GfdT protein (PP_2663) in Pseudomonas putida

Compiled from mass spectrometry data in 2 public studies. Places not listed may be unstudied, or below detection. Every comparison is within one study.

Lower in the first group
isoprenol vs no isoprenol [Pseudomonas putida KT2440 strain HGL0496 cultured in M9 glucose medium]: 14-fold (n=3)
isoprenol vs no isoprenol [Pseudomonas putida KT2440 strain HGL0500 cultured in M9 glucose medium]: 21-fold (n=3)
isoprenol vs no isoprenol [Pseudomonas putida KT2440 strain HGL0640 cultured in M9 glucose medium]: 2.6-fold (n=3)
CRISPRi of PP_0812, PP_0815 vs control strain [Pseudomonas putida KT2440 isoprenol-producing CRISPRi strains]: 19-fold (n=3)
CRISPRi of PP_0813, PP_0814 vs control strain [Pseudomonas putida KT2440 isoprenol-producing CRISPRi strains]: 9.3-fold (n=3)
CRISPRi PP_0368/PP_0812/PP_1769 array vs control strain [Pseudomonas putida KT2440 cultures carrying CRISPRi gRNA arrays]: 4.4-fold (n=3)
CRISPRi PP_0368+PP_0437 vs control strain [Pseudomonas putida KT2440 CRISPRi strains engineered for isoprenol production]: 3.3-fold (n=3)
CRISPRi PP_0368+PP_0528+PP_0812 vs control strain [Pseudomonas putida KT2440 CRISPRi strains engineered for isoprenol production]: 14-fold (n=3)
CRISPRi PP_0368+PP_0751+PP_0812 vs control strain [Pseudomonas putida KT2440 CRISPRi strains engineered for isoprenol production]: quantified only in control (n=3)
CRISPRi PP_0368+PP_0751+PP_0813 vs control strain [Pseudomonas putida KT2440 CRISPRi strains engineered for isoprenol production]: 9.4-fold (n=3); this study has 14 more such comparisons
CRISPRi array targeting PP_0368, PP_0528, PP_0751, PP_0815 vs control strain [Pseudomonas putida KT2440 engineered strains for isoprenol production]: 3.4-fold (n=3)